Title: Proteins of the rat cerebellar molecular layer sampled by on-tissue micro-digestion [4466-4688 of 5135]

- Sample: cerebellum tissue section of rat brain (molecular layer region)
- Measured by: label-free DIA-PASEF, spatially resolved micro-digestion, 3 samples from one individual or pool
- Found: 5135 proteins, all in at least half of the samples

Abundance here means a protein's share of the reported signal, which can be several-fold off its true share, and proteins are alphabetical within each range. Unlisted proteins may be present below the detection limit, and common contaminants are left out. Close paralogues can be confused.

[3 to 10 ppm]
- 0 beta-2 globin (0 beta-2 globin)
- Abca1 (P-type phospholipid transporter)
- Abca7 (ATP-binding cassette sub-family A member 7)
- Abcg2 (Broad substrate specificity ATP-binding cassette transporter ABCG2)
- Adam17 (Disintegrin and metalloproteinase domain-containing protein 17)
- Adarb1 (Double-stranded RNA-specific editase 1)
- Adcy2 (Adenylate cyclase type 2)
- Agps (Alkyldihydroxyacetonephosphate synthase, peroxisomal)
- Aimp2 (Aminoacyl tRNA synthase complex-interacting multifunctional protein 2)
- Anapc2 (Anaphase-promoting complex subunit 2)
- Ankle2 (Ankyrin repeat and LEM domain-containing protein 2)
- Ankrd28 (Serine/threonine-protein phosphatase 6 regulatory ankyrin repeat subunit A)
- Ankrd34b (RCG44763)
- As3mt (Arsenite methyltransferase)
- Astn2 (Astrotactin-2)
- Atpaf1 (ATP synthase mitochondrial F1 complex assembly factor 1 (Predicted), isoform CRA_a)
- Bbs2 (BBSome complex member BBS2)
- Bcar3 (Breast cancer anti-estrogen resistance protein 3 homolog)
- C10h17orf75 (Similar to human chromosome 17 open reading frame 75)
- C13h1orf21 (Similar to human chromosome 1 open reading frame 21)
- C1h11orf58 (Small acidic protein)
- C1qb (Complement C1q subcomponent subunit B)
- Cacng8 (Voltage-dependent calcium channel gamma-8 subunit)
- Cadm1 (Cell adhesion molecule 1)
- Cblb (E3 ubiquitin-protein ligase CBL-B)
- Cdh20 (Cadherin-20)
- Cdkl5 (Cyclin-dependent kinase-like 5)
- Cep131 (5-azacytidine induced gene 1 (Predicted), isoform CRA_a)
- Chd8 (Chromodomain-helicase-DNA-binding protein 8)
- Clic6 (Chloride intracellular channel protein 6)
- Cnnm4 (Metal transporter CNNM4)
- Cnot4 (CCR4-NOT transcription complex subunit 4)
- Cog7 (Conserved oligomeric Golgi complex subunit 7)
- Coq8b (Atypical kinase COQ8B, mitochondrial)
- Cpne1 (Copine-1)
- Cpne6 (Copine-6)
- Ctdsp1 (protein-serine/threonine phosphatase)
- Ctr9 (RNA polymerase-associated protein CTR9 homolog)
- Cyp7b1 (25-hydroxycholesterol 7-alpha-hydroxylase)
- Dcn (Decorin)
- Dcp1a (5'-(N(7)-methylguanosine 5'-triphospho)-[mRNA] hydrolase)
- Dgke (Diacylglycerol kinase)
- Dnajb11 (DnaJ homolog subfamily B member 11)
- Dnajc18 (DNAJC18)
- Dpyd (Dihydropyrimidine dehydrogenase [NADP(+)])
- Dstyk (Dual serine/threonine and tyrosine protein kinase)
- Enpp6 (Glycerophosphocholine cholinephosphodiesterase ENPP6)
- ENSRNOG00000068816 (Large ribosomal subunit protein mL50)
- Ep400 (E1A-binding protein p400)
- Exd2 (Exonuclease 3'-5' domain-containing protein 2)
- Exosc10
- Faah (Fatty-acid amide hydrolase 1)
- Fahd1 (Oxaloacetate tautomerase FAHD1, mitochondrial)
- Fam234a (Protein FAM234A)
- Fbxo2 (F-box protein 2)
- Fbxo22 (F-box protein 22)
- Fcho2 (F-BAR domain only protein 2)
- Fgfr1 (Fibroblast growth factor receptor)
- Gabra3 (Gamma-aminobutyric acid receptor subunit alpha-3)
- Gfpt1 (Glutamine--fructose-6-phosphate aminotransferase [isomerizing] 1)
- Ghdc (GH3 domain containing)
- Gid8 (BWK-1)
- Gmpr (GMP reductase 1)
- Gpc6 (Glypican 6)
- Gprin3 (GPRIN family member 3)
- Gramd4 (GRAM domain-containing protein 4)
- Gsta6 (Glutathione S-transferase A6)
- Gstm2 (Glutathione S-transferase Mu 2)
- Gtf3c4 (General transcription factor IIIC subunit 4)
- Gtpbp3 (5-taurinomethyluridine-[tRNA] synthase subunit GTPB3, mitochondrial)
- H1f2 (H1.2 linker histone, cluster member)
- Hdac2 (Histone deacetylase 2)
- Heatr5b (HEAT repeat-containing protein 5B)
- Higd2a (HIG1 hypoxia inducible domain family, member 2A)
- Hivep2 (Human immunodeficiency virus type I enhancer-binding protein 2 homolog)
- Hsd17b11 (Estradiol 17-beta-dehydrogenase 11)
- Il6st (Interleukin-6 receptor subunit beta)
- Inpp4b (Type II inositol 3,4-bisphosphate 4-phosphatase)
- Itgav (Integrin alpha-V)
- Itih1 (Inter-alpha-trypsin inhibitor heavy chain H1)
- Itih2 (Inter-alpha-trypsin inhibitor heavy chain 2)
- Jam2 (Junctional adhesion molecule B)
- Kcnc2 (Voltage-gated potassium channel KCNC2)
- Kdm1a (Lysine-specific histone demethylase)
- Kif21b (Kinesin-like protein KIF21B)
- Klhl22 (Kelch-like protein 22)
- Lamtor2 (Late endosomal/lysosomal adaptor, MAPK and MTOR activator 2)
- Lgals1 (Galectin-1)
- Lipt1 (Lipoyl amidotransferase LIPT1, mitochondrial)
- LOC500377 (Similar to Tubulin alpha-8 chain (Alpha-tubulin 8))
- Lpar1 (Lysophosphatidic acid receptor 1)
- Lrch3 (Leucine rich repeats and calponin homology domain containing 3)
- Lrrc1 (Leucine-rich repeat-containing protein 1)
- Lrrc73 (Leucine-rich repeat-containing protein 73)
- Lsp1 (Lymphocyte-specific protein 1)
- Ltn1 (E3 ubiquitin-protein ligase listerin)
- Lzts3 (Leucine zipper putative tumor suppressor 3)
- Map3k7 (Mitogen-activated protein kinase kinase kinase 7)
- Map4k5 (Mitogen-activated protein kinase kinase kinase kinase)
- Mark4 (non-specific serine/threonine protein kinase)
- Mbd3 (Methyl-CpG binding domain protein 3)
- Mettl15 (12S rRNA N(4)-cytidine methyltransferase METTL15)
- Mettl26 (Methyltransferase-like 26)
- Mib2 (E3 ubiquitin-protein ligase MIB2)
- Micall1 (MICAL-like protein 1)
- Mios (Meiosis regulator for oocyte development)
- Mipep (Mitochondrial intermediate peptidase)
- Mlst8 (Target of rapamycin complex subunit LST8)
- Mrpl37 (Large ribosomal subunit protein mL37)
- Mrpl46 (Large ribosomal subunit protein mL46)
- Mrtfb (Myocardin related transcription factor B)
- Msh6 (DNA mismatch repair protein)
- Mta3
- Mtr (Methionine synthase)
- Mycbp2 (E3 ubiquitin-protein ligase MYCBP2)
- Naa11 (N-alpha-acetyltransferase 11)
- Nat10 (RNA cytidine acetyltransferase)
- Nelfcd (Negative elongation factor complex member C/D)
- Nexn (Nexilin)
- Ngly1 (Peptide-N(4)-(N-acetyl-beta-glucosaminyl)asparagine amidase)
- Nlrx1 (NLR family member X1)
- Nup50 (Nuclear pore complex protein Nup50)
- Ociad2 (OCIA domain containing 2)
- Ogfr (Opioid growth factor receptor)
- Osgepl1 (tRNA N6-adenosine threonylcarbamoyltransferase, mitochondrial)
- P2rx7 (P2X purinoceptor 7)
- P4ha1 (Prolyl 4-hydroxylase subunit alpha-1)
- P4htm (Transmembrane prolyl 4-hydroxylase)
- Palmd (Palmdelphin)
- Pank1 (pantothenate kinase)
- Pank2 (pantothenate kinase)
- Parvb (Parvin, beta)
- Pcid2 (PCI domain-containing protein 2)
- Pdlim3 (PDZ and LIM domain protein 3)
- Pdzd11 (PDZ domain-containing protein 11)
- Peak1 (Inactive tyrosine-protein kinase PEAK1)
- Pex10 (Peroxisome biogenesis factor 10)
- Phax (Phosphorylated adapter RNA export protein)
- Phf6 (PHD finger protein 6)
- Phlpp1 (PH domain leucine-rich repeat protein phosphatase 1)
- Phlpp2 (PH domain leucine-rich repeat-containing protein phosphatase 2)
- Phyhd1 (Phytanoyl-CoA dioxygenase domain-containing protein 1)
- Pik3r1 (Phosphatidylinositol 3-kinase regulatory subunit alpha)
- Pla2g15 (Lysosomal phospholipase A and acyltransferase)
- Pla2g7 (Platelet-activating factor acetylhydrolase)
- Plin4 (Perilipin 4)
- Pmm1 (Phosphomannomutase)
- Ppp2r1b (Serine/threonine-protein phosphatase 2A 65 kDa regulatory subunit A beta isoform)
- Ppp6r1 (SAPS domain family, member 1 (Predicted))
- Prcp (Lysosomal Pro-X carboxypeptidase)
- Prelp (Prolargin)
- Prmt7 (Protein arginine N-methyltransferase 7)
- Prorsd1 (PrdX deacylase domain-containing protein 1)
- Prpsap1 (Phosphoribosyl pyrophosphate synthase-associated protein 1)
- Prr18 (Proline rich 18)
- Psmg3 (RCG42703, isoform CRA_a)
- Ptgr1 (Prostaglandin reductase 1)
- Rab29 (Ras-related protein Rab-7L1)
- Rab3b (Ras-related protein Rab-3B)
- Ralbp1 (RalA-binding protein 1)
- Rars2 (Probable arginine--tRNA ligase, mitochondrial)
- Rasa4
- Rbck1 (RanBP-type and C3HC4-type zinc finger-containing protein 1)
- Rbm4b (RNA-binding protein 4B)
- Rgs20 (Regulator of G-protein signaling 20)
- Rmc1 (Regulator of MON1-CCZ1)
- Rmdn2 (Regulator of microtubule dynamics protein 2)
- Rmnd1 (RCG41110)
- Rnf170 (E3 ubiquitin-protein ligase RNF170)
- Rpl30 (Large ribosomal subunit protein eL30)
- Rrm2b (ribonucleoside-diphosphate reductase)
- S1pr5 (Sphingosine 1-phosphate receptor 5)
- Sanbr (SANT and BTB domain regulator of class switch recombination)
- Sbf2 (SET binding factor 2)
- Scaper (Zinc finger protein 291)
- Set (Protein SET)
- Sez6 (Seizure related 6 homolog)
- Shd (SH2 domain-containing adapter protein D)
- Shoc2 (Leucine-rich repeat protein SHOC-2)
- Sidt1 (SID1 transmembrane family member 1)
- Slitrk5 (RCG37061)
- Smg9 (Nonsense-mediated mRNA decay factor SMG9)
- Snx14 (Sorting nexin 14)
- Snx25 (Sorting nexin 25)
- Specc1l (Cytospin-A)
- Spns1 (Protein spinster homolog 1)
- Srsf9 (Serine/arginine-rich splicing factor 9)
- Stk3 (Serine/threonine-protein kinase 3)
- Stk38 (non-specific serine/threonine protein kinase)
- Stk4 (Serine/threonine kinase 4)
- Stx3 (Syntaxin-3)
- Sybu (Syntabulin)
- Tapbp (TAP binding protein)
- Tbc1d22b (Uncharacterized protein LOC502414)
- Tbc1d7 (TBC1 domain family member 7)
- Tbl1xr1 (F-box-like/WD repeat-containing protein TBL1XR1)
- Tdrd3 (Tudor domain-containing protein 3)
- Tgfbrap1 (Transforming growth factor, beta receptor associated protein 1)
- Thbs1 (Thrombospondin-1)
- Tmcc3 (Transmembrane and coiled-coil domain family 3 (Predicted), isoform CRA_a)
- Tnk2 (Activated CDC42 kinase 1)
- Tpbg (Trophoblast glycoprotein)
- Tpgs1 (RCG29268)
- Trappc14 (Trafficking protein particle complex subunit 14)
- Trim25 (E3 ubiquitin/ISG15 ligase TRIM25)
- Ttr (Transthyretin)
- Tubgcp4 (Gamma-tubulin complex component)
- Tubgcp6 (Tubulin gamma complex component 6)
- Ubp1 (Upstream-binding protein 1)
- Ulk1 (Serine/threonine-protein kinase)
- Use1 (Vesicle transport protein USE1)
- Vamp4 (Vesicle-associated membrane protein 4)
- Vps41 (Vacuolar protein sorting-associated protein 41 homolog)
- Wls (Protein wntless homolog)
- Xkr4 (XK-related protein 4)
- Ybx1 (Y-box-binding protein 1)
- Ypel5 (Protein yippee-like)
- Zc3hc1 (Zc3hc1 protein)
- Zfp326 (DBIRD complex subunit ZNF326)
- Zhx3 (Zinc fingers and homeoboxes protein 3)
- Zng1 (Zinc-regulated GTPase metalloprotein activator 1)
- Zswim8 (Zinc finger, SWIM-type containing 8)
- Zw10 (Centromere/kinetochore protein zw10 homolog)